## rplR (Large ribosomal subunit protein uL18) in Akkermansia muciniphila

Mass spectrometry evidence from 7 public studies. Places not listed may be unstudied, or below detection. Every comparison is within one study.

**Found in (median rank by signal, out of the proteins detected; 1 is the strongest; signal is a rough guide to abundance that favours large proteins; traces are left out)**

- cultured cells — rank 160 of 1300 (5 studies, 51 to 750)
- feces (Mus musculus with Bacteroides caecimuris with Akkermansia muciniphila) — rank 580 of 3900 (1 study)

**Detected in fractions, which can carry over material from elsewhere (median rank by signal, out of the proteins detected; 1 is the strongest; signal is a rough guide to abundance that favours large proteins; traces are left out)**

- cultured cells, extracellular vesicles — rank 17 of 1200 (1 study)
- cultured cells, EV-free supernatant — rank 120 of 1000 (1 study)

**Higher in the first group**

- added Akkermansia muciniphila vs Bacteroides caecimuris alone, in control mice [feces of gnotobiotic mice colonized with Bacteroides caecimuris]: quantified only in wild type, +Akkermansia (n=6)
- added Akkermansia muciniphila vs Bacteroides caecimuris alone, in Hsp60-deleted mice [feces of gnotobiotic mice colonized with Bacteroides caecimuris]: quantified only in Hsp60 deletion, +Akkermansia (n=6)